## COPS5, COP9 signalosome subunit 5, Chlorocebus sabaeus

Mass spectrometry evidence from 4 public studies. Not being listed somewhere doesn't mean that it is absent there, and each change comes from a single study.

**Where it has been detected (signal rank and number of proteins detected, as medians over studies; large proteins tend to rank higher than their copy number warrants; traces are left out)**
* Vero E6 cells	#1200 of 5100 (2 studies, 790 to 1600)
* Vero E6 cells (Chlorocebus sabaeus with Severe acute respiratory syndrome coronavirus 2)	#1300 of 4400 (3 studies, 750 to 2500)
* COS-7 cells	#2100 of 7900 (1 study)